== PHLDB2, Pleckstrin homology like domain family B member 2, Sus scrofa ==

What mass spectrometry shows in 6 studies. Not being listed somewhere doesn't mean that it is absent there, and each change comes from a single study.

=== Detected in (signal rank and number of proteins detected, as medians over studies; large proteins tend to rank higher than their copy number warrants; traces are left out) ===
anterior pituitary cells	no. 1100 of 6400 (1 study)
pancreatic ductal organoids	no. 3500 of 8300 (1 study)
pancreas	no. 3600 of 6500 (2 studies, 2900 to 4400)
liver	no. 3500 of 5600 (1 study)
endometrium	no. 3400 of 5100 (1 study)